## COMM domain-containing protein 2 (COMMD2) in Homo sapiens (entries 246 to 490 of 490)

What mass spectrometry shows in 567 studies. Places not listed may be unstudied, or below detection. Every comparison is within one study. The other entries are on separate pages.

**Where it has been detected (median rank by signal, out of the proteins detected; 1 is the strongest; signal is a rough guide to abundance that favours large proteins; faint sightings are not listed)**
- A549-ACE2 cells [#3100 of 5700 (3 studies, 2300 to 4200)]
- LM2 cells [#3500 of 7100 (1 study)]
- right atrial appendage [#2600 of 3900 (1 study)]
- bone marrow mesenchymal progenitor cells [#2400 of 3500 (1 study)]
- HFFF2 cells (Homo sapiens with Human betaherpesvirus 5) [#3400 of 6800 (1 study)]
- HepG2 cells [#3700 of 7900 (10 studies, middle half 3000 to 4300)]
- primary hepatocytes [#3000 of 5400 (2 studies, 3000 to 3100)]
- coronary artery endothelial cells [#2900 of 4800 (1 study)]
- liver [#2900 of 4800 (10 studies, middle half 2600 to 3300)]
- NCI-H660 cells [#4000 of 9500 (1 study)]
- breast tumor [#3000 of 5400 (2 studies, 2000 to 4000)]
- THP-1 macrophages [#3100 of 5500 (2 studies, 2700 to 3500)]
- peripheral blood leukemia cells [#3100 of 5600 (2 studies, 3000 to 3200)]
- U251 cells [#3100 of 5400 (1 study)]
- peripheral blood AML blasts [#3100 of 5500 (1 study)]
- pericytes (Homo sapiens with Severe acute respiratory syndrome coronavirus 2) [#3400 of 6500 (1 study)]
- SK-N-BE(2)-C cells [#2900 of 4700 (1 study)]
- SUM159PT cells [#3100 of 5500 (3 studies, 2500 to 3500)]
- SK-MEL-239 cells [#2900 of 4700 (1 study)]
- CA1 region of hippocampus [#3100 of 5300 (1 study)]
- germinal vesicle oocytes [#3300 of 6000 (1 study)]
- SH-SY5Y cells [#3700 of 7500 (11 studies, middle half 3200 to 4500)]
- jejunal enterocytes [#3300 of 6200 (1 study)]
- Huh7 cells (Homo sapiens with MERS coronavirus) [#3500 of 6900 (1 study)]
- endothelial colony forming cells [#3900 of 8300 (1 study)]
- brain microvascular endothelial cells [#3000 of 5100 (4 studies, 2600 to 3400)]
- urothelial cells (Homo sapiens with BK polyomavirus) [#3700 of 7500 (1 study)]
- BEAS-2B cells [#3100 of 5100 (2 studies, 1600 to 4600)]
- D283 Med cells [#4200 of 9600 (1 study)]
- Calu-3 cells (Homo sapiens with Severe acute respiratory syndrome coronavirus 2) [#3700 of 7400 (3 studies, 3100 to 5100)]
- Huh7 xenograft tumor (Homo sapiens with Mus musculus) [#2900 of 4400 (1 study)]
- iPSC-derived dopaminergic neurons [#4100 of 8800 (1 study)]
- SK-N-BE(2) cells [#3600 of 6800 (2 studies, 3500 to 3600)]
- MCF10A cells [#3700 of 7200 (5 studies, 2500 to 4300)]
- CD34+ bone marrow cells [#2800 of 4100 (1 study)]
- heart [#2800 of 4200 (1 study)]
- MAST109 cells [#4100 of 8700 (1 study)]
- urothelial cells [#3800 of 7500 (1 study)]
- Huh7 cells [#3900 of 7900 (6 studies, 2400 to 6500)]
- osteoblasts [#3700 of 7100 (1 study)]
- tumor-associated macrophages [#3000 of 4700 (2 studies, 1700 to 4300)]
- WaGa cells (Homo sapiens with Merkel cell polyomavirus) [#2900 of 4200 (1 study)]
- T2 cells [#3000 of 4700 (1 study)]
- NCI-H1975 cells [#3900 of 7900 (1 study)]
- trophectoderm-like cells [#4100 of 8600 (1 study)]
- GSC456 glioblastoma stem cells [#3700 of 7000 (1 study)]
- cerebral cortex [#3500 of 6100 (2 studies, 2500 to 4500)]
- oral squamous cell carcinoma [#3000 of 4600 (1 study)]
- Mast97 cells [#4200 of 8700 (1 study)]
- LNCaP cells [#3600 of 6400 (4 studies, 2500 to 4400)]
- OECM-1 cells [#3600 of 6700 (1 study)]
- ovarian tumor [#3800 of 7300 (3 studies, 3100 to 4000)]
- OV231 cells [#3800 of 7200 (1 study)]
- colorectal tumor [#4500 of 10000 (1 study)]
- NCI-H292 cells [#3500 of 6000 (1 study)]
- 2-cell embryo [#3500 of 6100 (1 study)]
- valve interstitial cells [#3900 of 7600 (1 study)]
- kidney cortex [#3500 of 6200 (1 study)]
- EGI-1 cells [#3400 of 5800 (1 study)]
- craniopharyngioma [#3300 of 5300 (1 study)]
- synovial membrane [#3800 of 7000 (1 study)]
- Burkitt lymphoma tumor [#3200 of 4900 (1 study)]
- cardiac organoids [#3700 of 6600 (1 study)]
- BT-20 cells [#3500 of 6000 (2 studies, 1600 to 5500)]
- HEK293 cells [#3900 of 7200 (22 studies, middle half 3500 to 4600)]
- hippocampus [#3300 of 5300 (1 study)]
- cancer cell lines [#3700 of 6600 (1 study)]
- GAMG cells [#3800 of 7000 (2 studies, 3000 to 4700)]
- jejunal enteroids [#3800 of 6700 (1 study)]
- HEK293A cells [#3000 of 4400 (1 study)]
- MDA-MB-231-LM2 cells [#3400 of 5600 (1 study)]
- jejunal mucosa [#3700 of 6400 (1 study)]
- brain [#3300 of 5100 (3 studies, 2400 to 3300)]
- SW480 cells [#4100 of 7900 (5 studies, 1500 to 4900)]
- LS1034 cells [#4100 of 7900 (1 study)]
- CD4+CCR6+ T cells [#3300 of 5000 (1 study)]
- intestinal organoid monolayers (Homo sapiens with microbial community) [#3700 of 6300 (1 study)]
- HCCLM3 cells [#3500 of 5800 (1 study)]
- iPSC-derived endothelial cells [#3800 of 6700 (1 study)]
- MDA-MB-231 cells [#3500 of 5700 (11 studies, middle half 2900 to 4300)]
- double-positive cells [#3600 of 5800 (1 study)]
- BJ-5ta cells [#3800 of 6400 (1 study)]
- anterior lens capsule [#3500 of 5500 (1 study)]
- right atrium [#3400 of 5300 (1 study)]
- RCC4 cells [#3700 of 6300 (1 study)]
- myocardium [#3700 of 6000 (1 study)]
- embryonic stem cells [#4500 of 9000 (1 study)]
- A375R cells [#3600 of 5600 (1 study)]
- MDA-MB-468 cells [#3700 of 6200 (2 studies, 3700 to 3800)]
- bone marrow mesenchymal stem cells [#4000 of 7100 (1 study)]
- left atrium [#3500 of 5300 (1 study)]
- KCNR cells [#4500 of 8700 (1 study)]
- brain organoids (Homo sapiens with Oropouche virus) [#3500 of 5200 (1 study)]
- hepatic stellate cells [#3800 of 6400 (1 study)]
- iPSC-derived neurons [#4000 of 6900 (3 studies, 3800 to 4000)]
- enteroids [#3800 of 6300 (1 study)]
- N/TERT keratinocytes [#3300 of 4700 (1 study)]
- Merkel cell carcinoma xenograft tumor (Homo sapiens with Mus musculus) [#5000 of 11000 (1 study)]
- CD8+ CAR-T cells [#3800 of 6400 (1 study)]
- AC16 cells [#3900 of 6500 (2 studies, 3300 to 4500)]
- foreskin fibroblasts [#4100 of 7200 (1 study)]
- MelJuSo cells [#3900 of 6700 (1 study)]
- TT cells [#4400 of 8100 (1 study)]
- Hs 578T cells [#3600 of 5600 (2 studies, 3600 to 3700)]
- iPSC-derived cardiac cells [#4000 of 6800 (1 study)]
- differentiated neural progenitor cells [#3700 of 5900 (1 study)]
- H4 cells [#3500 of 5100 (1 study)]
- telencephalic organoids [#3700 of 5900 (1 study)]
- SNU-C5 cells (Homo sapiens with Escherichia coli) [#4700 of 9100 (1 study)]
- AMO-1 cells [#3500 of 5300 (1 study)]
- MIA PaCa-2 cells [#4300 of 7700 (2 studies)]
- HCT116 cells [#4100 of 7000 (14 studies, middle half 3100 to 4600)]
- ARPE-19 cells [#4500 of 8300 (1 study)]
- hippocampal graft (Homo sapiens with Mus musculus) [#4300 of 7600 (1 study)]
- OVCAR-8 cells [#3800 of 6000 (1 study)]
- iPSC-derived midbrain progenitor cells [#4100 of 6700 (1 study)]
- cultured cancer cells [#4600 of 8300 (1 study)]
- SNU-C5 cells [#4500 of 8000 (1 study)]
- EA.hy926 cells [#4500 of 7900 (2 studies, 3900 to 5000)]
- blastocyst [#3800 of 5800 (1 study)]
- BT-549 cells [#4200 of 7000 (3 studies, 3100 to 4700)]
- HEK293T cells (Homo sapiens with Severe acute respiratory syndrome coronavirus 2) [#3700 of 5200 (1 study)]
- white matter [#4200 of 6900 (1 study)]
- SK-BR-3 cells [#3800 of 5600 (1 study)]
- choroid plexus organoids [#4000 of 6300 (1 study)]
- U-87 MG cells [#4400 of 7400 (3 studies, 1000 to 5100)]
- glioma stem cells [#4700 of 8500 (2 studies, 4100 to 5300)]
- MOLT-4 cells [#4000 of 6100 (1 study)]
- neurons [#3900 of 5800 (1 study)]
- LS174T cells [#4000 of 6000 (1 study)]
- cervical squamous cell carcinoma cells [#4100 of 6300 (1 study)]
- iPSC-derived astrocytes (Homo sapiens with JC polyomavirus) [#4500 of 7600 (1 study)]
- Huh7 cells (Homo sapiens with SARS coronavirus) [#4100 of 6500 (1 study)]
- HFFF-TERT fibroblasts (Homo sapiens with human cytomegalovirus) [#4400 of 7300 (1 study)]
- head and neck squamous cell carcinoma tumor [#5000 of 9200 (1 study)]
- KM12C cells [#4300 of 6800 (1 study)]
- giant cell tumor of bone cells [#4400 of 7000 (1 study)]
- NALM-6 cells [#4800 of 8100 (1 study)]
- KM12SM cells [#4300 of 6700 (1 study)]
- MRC-5 cells (Homo sapiens with Simian adenovirus Y25 with Severe acute respiratory syndrome coronavirus 2) [#4100 of 5900 (1 study)]
- PEO1 cells [#4200 of 6300 (1 study)]
- osteosarcoma cells [#4500 of 7100 (1 study)]
- COR-L24 cells [#4900 of 8500 (1 study)]
- HMC3 cells [#4800 of 8100 (2 studies, 4700 to 4900)]
- Hep3B2.1-7 cells [#4300 of 6600 (1 study)]
- 293T cells (Homo sapiens with Severe acute respiratory syndrome coronavirus 2) [#4600 of 7600 (1 study)]
- T-ALL cells [#4600 of 7500 (1 study)]
- SW620 cells [#4400 of 6800 (3 studies, 3700 to 4800)]
- 293T cells [#4700 of 7600 (1 study)]
- colon cancer cells [#4200 of 6100 (1 study)]
- colorectal cancer organoids [#4300 of 6400 (1 study)]
- T-REx-293 cells [#4600 of 7100 (2 studies, 3200 to 6000)]
- skin tumor [#4400 of 6500 (1 study)]
- HFFF-TERT fibroblasts (Homo sapiens with Human betaherpesvirus 5) [#4900 of 7800 (1 study)]
- KYSE-270 cells [#5100 of 8300 (1 study)]
- fibroblasts [#4800 of 7200 (2 studies, 4600 to 5000)]
- A549-hACE2 cells [#4600 of 6700 (1 study)]
- SU.86.86 cells [#5100 of 7900 (1 study)]
- prefrontal cortex [#5400 of 8500 (1 study)]
- Huh7 cells (Homo sapiens with Severe acute respiratory syndrome coronavirus 2) [#5100 of 7600 (1 study)]
- 1BR3-hTERT cells [#5000 of 7400 (1 study)]
- iPSC-derived retinal pigment epithelium [#5100 of 7600 (1 study)]
- VCaP cells [#4900 of 7100 (1 study)]
- Ewing sarcoma cells [#5100 of 7300 (1 study)]
- 1321N1 cells [#6200 of 11000 (1 study)]
- SK-MEL-28 cells [#6500 of 11000 (1 study)]
- LS180 cells [#7100 of 11000 (1 study)]

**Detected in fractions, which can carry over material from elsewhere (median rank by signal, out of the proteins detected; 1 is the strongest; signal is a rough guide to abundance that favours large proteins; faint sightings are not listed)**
- engineered vascular tissue, ECM-enriched extract (guanidine) [#2100 of 7800 (1 study)]

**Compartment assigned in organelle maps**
- cytosol, including cytoskeleton [HCC827 cells]
- mitochondrion (UniProt gives cytoplasm) [iNeurons]

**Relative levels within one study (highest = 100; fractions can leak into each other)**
- Kupffer cells 100, liver sinusoidal endothelial cells 51, hepatic stellate cells 28, hepatocytes 10
- foreskin fibroblasts 100, embryoid bodies 80, embryonic stem cells 56
- foreskin fibroblasts 100, embryoid bodies 69, embryonic stem cells 43
- EOL-1 cells 100, SET-2 cells 98, ME-1 cells 93, SD-1 cells 90, down to OCI-AML2 cells 35
- iPSC-derived endothelial cells 100, HUVEC 91, induced pluripotent stem cells 16
- adipocytes 100, stromal vascular fraction 36, white adipose tissue 20
- PLC/PRF/5 cells 100, HLF cells 98, Hep3B cells 95, SNU-387 cells 89, down to HuH-1 cells 43
- LPS141 cells 100, A431 cells 98, BLM cells 93, Jurkat cells 91, down to NCI-H1975 cells 42
- RKO cells 100, A549 cells 76, U2OS cells 71, Jurkat cells 66, down to K562 cells 7
- PLC/PRF/5 cells 100, HLF cells 98, Hep3B cells 95, SNU-387 cells 88, down to HuH-1 cells 43
- fractions of MDA-MB-231 cells: large extracellular vesicles 100, blebbisomes 20, small extracellular vesicles 20, motile vesicles 19

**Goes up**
- development group (neonates and infants) vs children and adults — brain microvessels isolated from post-mortem human cortex — 2.2x (n=10)
- cortical organoids (IDMA medium) vs undifferentiated iPSCs — 10-week cortical organoids differentiated from human induced pluripotent stem cells vs human induced pluripotent stem cells (UCLiOO017-A-1 line) — quantified only in IDMA organoid (n=3)
- cortical organoids (BrainPhys medium) vs undifferentiated iPSCs — 10-week cortical organoids differentiated from human induced pluripotent stem cells vs human induced pluripotent stem cells (UCLiOO017-A-1 line) — quantified only in BrainPhys organoid (n=3)
- embryoid bodies vs iPSCs — embryoid bodies differentiated from human hi12 iPSCs vs human hi12 induced pluripotent stem cells — 2.1x (n=3)
- embryoid body differentiation vs undifferentiated stem cells — embryoid bodies differentiated from human H9 embryonic stem cells vs human H9 embryonic stem cells — 1.4x (n=3)
- embryoid body differentiation vs undifferentiated stem cells — embryoid bodies differentiated from human HS980 embryonic stem cells vs human HS980 embryonic stem cells — 1.6x (n=3)
- heat shock vs control — crude chromatin fraction of human HEK293 cells — 2.5x (n=3)
- heat shock followed by recovery vs control — crude chromatin fraction of human HEK293 cells — 2.5x (n=3)
- AIFM1 knockout vs wild type — AIFM1 complex size-exclusion fractions (100-200 kDa) of lysates from human HEK293T cells — quantified only in AIFM1 KO (n=4)
- MG132 vs DMSO in complete medium — human HEK293T cells — 1.7x (n=4)
- MG132 vs DMSO in cysteine-free medium — human HEK293T cells — 2.5x (n=4)
- MLN4924 vs DMSO in cysteine-free medium — human HEK293T cells — 1.8x (n=4)
- induced hepatocytes vs iPSCs, both control — induced hepatocytes differentiated from human iPSCs in culture vs human induced pluripotent stem cells — 1.6x (n=5)
- day 4 vs day 0 of neuronal differentiation — H9 human embryonic stem cells differentiating into induced neurons by NGN2 induction — 2.2x (n=2)
- day 6 vs day 0 of neuronal differentiation — H9 human embryonic stem cells differentiating into induced neurons by NGN2 induction — 1.8x (n=2)
- day 8 vs day 0 of neuronal differentiation — H9 human embryonic stem cells differentiating into induced neurons by NGN2 induction — 2.8x (n=2)
- day 10 vs day 0 of neuronal differentiation — H9 human embryonic stem cells differentiating into induced neurons by NGN2 induction — 2.3x (n=2)
- day 12 vs day 0 of neuronal differentiation — H9 human embryonic stem cells differentiating into induced neurons by NGN2 induction — 2.1x (n=2)
- day 7 of neuronal induction vs undifferentiated iPSCs — human iPSC-derived cells carrying doxycycline-inducible NGN2, cultured feeder-free — 4.4x (n=3)
- day 14 of neuronal induction vs undifferentiated iPSCs — human iPSC-derived cells carrying doxycycline-inducible NGN2, cultured feeder-free — 4.2x (n=3)
- day 60 vs day 5 of maturation, cTnC D65A mutant — human iPSC-derived cardiomyocytes — 1.7x (n=3)
- iPSC-derived endothelial cells (day 21) vs undifferentiated iPSCs — human iPSC-derived endothelial cells vs human induced pluripotent stem cells — 5.8x (n=3)
- day 17 of differentiation vs day 0 — human induced pluripotent stem cells differentiated into keratinocytes in culture — 5.2x (n=5)
- day 3 of neuronal differentiation vs undifferentiated iPSCs — human KOLF2.1J iPSCs differentiated into neurons in culture — 3.8x (n=5)
- day 10 of neuronal differentiation vs undifferentiated iPSCs — human KOLF2.1J iPSCs differentiated into neurons in culture — 2.1x (n=5)
- day 14 of neuronal differentiation vs undifferentiated iPSCs — human KOLF2.1J iPSCs differentiated into neurons in culture — 1.8x (n=5)
- day 28 of neuronal differentiation vs undifferentiated iPSCs — human KOLF2.1J iPSCs differentiated into neurons in culture — 2.7x (n=5)
- day 4 of differentiation vs day 0 iPSCs — human Ff-I01 iPSCs differentiated into hepatocyte-like cells in 2D culture — 2.1x (n=2)
- day 7 of differentiation vs day 0 iPSCs — human Ff-I01 iPSCs differentiated into hepatocyte-like cells in 2D culture — 2x (n=3)
- day 9 of differentiation vs day 0 iPSCs — human Ff-I01 iPSCs differentiated into hepatocyte-like cells in 2D culture — 2.6x (n=3)
- day 11 of differentiation vs day 0 iPSCs — human Ff-I01 iPSCs differentiated into hepatocyte-like cells in 2D culture — 2.4x (n=3); this study has 2 more such comparisons
- MALAT1 knockdown vs negative control — human LM3 hepatocellular carcinoma cells — quantified only in MALAT1 knockdown (n=3)
- STAU1 knockdown vs control — human RD embryonal rhabdomyosarcoma cells — 1.8x (n=3)
- day 3 vs day 0 of neuronal induction, 3D culture — human ReNcell neural stem cells differentiated into neurons — 1.4x (n=2)
- day 8 vs day 0 of neuronal induction, 3D culture — human ReNcell neural stem cells differentiated into neurons — 1.6x (n=2)
- day 18 vs day 0 of neuronal induction, 3D culture — human ReNcell neural stem cells differentiated into neurons — 1.8x (n=2)
- 2% DMSO vs N2B27 medium without DMSO — human naive pluripotent stem cells differentiated in 2D culture toward trophectoderm — 1.9x

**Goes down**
- Alzheimer's disease (Braak 4-6) vs non-demented controls (Braak 0-3) — frontal cortex tissue homogenates from human donors — 1.5x (n=30)
- cerebral amyloid angiopathy vs non-demented controls (Braak 0-3) — frontal cortex tissue homogenates from human donors — 1.6x (n=5)
- HSV-1 infection 48 h vs 0 h — human gingival fibroblasts cultured in vitro — 2.1x (n=3)
- HSV-1 infection 72 h vs 0 h — human gingival fibroblasts cultured in vitro — 2x (n=3)
- 5 µM FRB44 vs untreated — patient-derived GNS166 glioma stem cells cultured as adherent neural stem cell cultures — 1.6x (n=4)
- sodium butyrate (0.5 mM, 5 days) vs undifferentiated — human HL-60 clone 15 cells — 1.7x (n=4)
- iPSC 201B7 vs parental dermal fibroblasts — human induced pluripotent stem cells 201B7 vs human dermal fibroblasts HDF1388 in culture — 9.5x (n=3)
- aneurysm tissue without thrombus vs control aorta — infrarenal abdominal aorta tissue from human adults — 1.9x (n=5)
- erdafitinib-resistant vs parental — human JMSU1 bladder cancer cells — 1.9x (n=3)
- tamoxifen-resistant (TAMR) vs parental, both serum-starved and unstimulated — human MCF7 breast cancer cells — 1.5x (n=3)
- M1 polarization (LPS + IFN-gamma) vs M2 polarization (IL-4 + IL-13) — in vitro polarized macrophages derived from blood monocytes of healthy donors — 1.6x (n=3)
- 5 uM brequinar (24 h) vs DMSO — human PaTu-8902 pancreatic cancer cells — 1.3x (n=3)
- 500 nM brequinar (7 days) vs DMSO — human PaTu-8902 pancreatic cancer cells — 1.9x (n=3)
- 5 uM brequinar (7 days) vs DMSO — human PaTu-8902 pancreatic cancer cells — 1.7x (n=3)
- retinoic acid (7 days) vs vehicle — human SH-SY5Y neuroblastoma cells — quantified only in vehicle 7 d (n=3)
- 500 nM decitabine vs untreated — human SKOV3-IP1 ovarian cancer cells — 7.1x (n=3)
- MZ1-resistant vs parental — human SUM159 breast cancer cells — 2.9x (n=4)

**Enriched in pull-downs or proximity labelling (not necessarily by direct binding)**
- wild-type SNX17 C-terminal peptide pull-down vs L470G mutant peptide pull-down — anti-streptavidin peptide pull-downs from human HEK293T cell lysate — 5.6x (n=3)

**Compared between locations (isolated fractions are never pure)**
- primary adipocytes vs stromal vascular fraction — Homo sapiens — 2.3x higher (n=7)
- nucleus vs cytosol, resting cells — Homo sapiens CD4+ T cells — 2.5x lower (n=3)
- membrane/organelle fraction vs cytosol, resting cells — Homo sapiens CD4+ T cells — 2.5x lower (n=3)
- foreskin fibroblasts vs H9 embryonic stem cells — Homo sapiens — 1.8x higher (n=3)
- foreskin fibroblasts vs HS980 embryonic stem cells — Homo sapiens — 2.2x higher (n=3)
- nuclear fraction vs cytoplasmic fraction — Homo sapiens HEK293F cells — 1.5x lower (n=4)
- HUVECs vs iPSCs — Homo sapiens — 5.5x higher (n=3)
- hiPS cells vs HEK293 cells, both carrying inducible KRAB-dCas9 — Homo sapiens — 6.9x lower (n=3)
- liver sinusoidal endothelial cells vs hepatocytes — Homo sapiens — 5.1x higher (n=3)